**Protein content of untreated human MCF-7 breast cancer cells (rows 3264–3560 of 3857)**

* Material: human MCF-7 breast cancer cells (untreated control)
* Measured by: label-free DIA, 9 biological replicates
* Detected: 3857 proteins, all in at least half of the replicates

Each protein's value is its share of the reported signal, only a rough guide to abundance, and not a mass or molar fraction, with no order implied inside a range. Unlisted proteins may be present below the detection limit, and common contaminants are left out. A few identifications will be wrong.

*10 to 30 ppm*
* AAAS
* AATF
* ABCD1
* ACO1
* ACY1
* ACYP2
* ADAM15
* ADD1
* ADO
* AGO2
* AGTRAP
* AHNAK2
* AKAP1
* ALG2
* ALG3
* ANAPC7
* ANKHD1
* ANKRD28
* ANKRD52
* ANO10
* ANTXR2
* APOE
* APOOL
* APP
* APPL1
* ARFGAP3
* ARHGEF7
* ASCC3
* ATP6V1H
* ATP9A
* ATXN2
* AURKB
* BAZ1B
* BCAP29
* BMS1
* BPHL
* BPNT2
* CAMLG
* CASKIN2
* CASP7
* CCDC51
* CCDC90B
* CCNT1
* CD2AP
* CD58
* CDKN1B
* CEP170
* CEP55
* CHID1
* CNOT3
* COA7
* COG3
* COMMD9
* CPD
* CRNKL1
* CSNK2A2
* CST3
* CTCF
* CUL5
* DCTD
* DCTN6
* DDAH1
* DDX20
* DDX55
* DHODH
* DHX30
* DICER1
* DLGAP4
* DLGAP5
* DNAJC11
* DNAJC13
* DOCK7
* DPP9
* ECE1
* ECHDC1
* ECI2
* EFL1
* ELF1
* ELP1
* EPB41L2
* EPB41L5
* EPHA2
* ERC1
* ERCC6L
* ERLEC1
* ETHE1
* EXOSC3
* EXOSC7
* FAM234A
* FAM241A
* FANCD2
* FASTKD2
* FLAD1
* FLNC
* FN3KRP
* FNBP1
* FNTA
* FOXA1
* FOXK1
* FXR2
* GALNT7
* GBP2
* GEMIN6
* GGPS1
* GIGYF2
* GIT2
* GLMN
* GOLGA7
* GTF2E1
* GTF2F2
* GUSB
* HIBCH
* HMGN4
* HOOK1
* HPF1
* HSF1
* HTT
* IKBIP
* IKBKG
* INPP5K
* ITFG1
* ITPR3
* KDM2A
* KIF1C
* KIFC1
* LDLR
* LGALS8
* LIG3
* LPIN3
* LRRFIP2
* MAN1B1
* MAP3K20
* MAPK13
* MAPK9
* MARK2
* MCRIP1
* MEA1
* MED17
* MED20
* MEN1
* MFAP1
* MGME1
* MICU2
* MIDEAS
* MINPP1
* MMADHC
* MMUT
* MPC2
* MPZL1
* MRGBP
* MRPL14
* MRPL28
* MRPL3
* MRPL4
* MRTFB
* MSTO1
* MYADM
* MYO9B
* NAA20
* NAA25
* NADSYN1
* NCEH1
* NDUFAF4
* NEK7
* NEU1
* NFS1
* NIFK
* NIPSNAP3A
* NOL11
* NOP14
* NPC1
* NR3C1
* NRM
* NSUN4
* NT5E
* NUF2
* NUP188
* OARD1
* ODR4
* OPA3
* OSBPL10
* OSBPL8
* P4HA2
* PAAF1
* PALLD
* PBXIP1
* PCYOX1L
* PDHX
* PDP1
* PEX14
* PEX19
* PHC2
* PITHD1
* PKN2
* PKP2
* PLGRKT
* PLOD2
* PNKP
* POFUT1
* POLDIP3
* POLR2G
* POP1
* PPAN
* PPIL4
* PPM1H
* PPP2R1B
* PRCC
* PRP4K
* PRSS23
* PTPN2
* PTPRK
* Q6ZSR9 – Uncharacterized protein FLJ45252
* QKI
* QPCTL
* QRICH1
* RAB27A
* RAB4B
* RABEP1
* RABGEF1
* RABIF
* RACGAP1
* RAMAC
* RANBP3
* RANBP9
* RBM15
* RBM27
* RHOD
* RHPN2
* RIPK1
* RNF20
* RPL7L1
* RPP38
* RSRC2
* RTCA
* SACM1L
* SARS2
* SCRN2
* SCRN3
* SDAD1
* SDC4
* SEC24B
* SEC24D
* SLC16A3
* SLC39A1
* SLC44A1
* SLTM
* SMCHD1
* SMG8
* SNX9
* SPATS2L
* SRBD1
* SRPK1
* STK38
* STRBP
* STXBP1
* SUN1
* SWAP70
* SZRD1
* TARBP2
* TBC1D15
* TBC1D23
* TBL1XR1
* TBL3
* TDRKH
* TELO2
* TERF2IP
* THOC5
* THYN1
* TIMELESS
* TMEM245
* TMEM30A
* TMEM41A
* TMEM87B
* TOM1
* TOP2B
* TOR1B
* TOX4
* TP53RK
* TRAPPC6B
* TRIM21
* TRIP10
* TRIP4
* TRMT1
* TRMT1L
* TSPAN4
* TSSC4
* UBA3
* UFSP2
* VAC14
* VPS16
* VPS51
* WNK1
* WRNIP1
* YARS2
* ZC3H4
* ZFR
* ZW10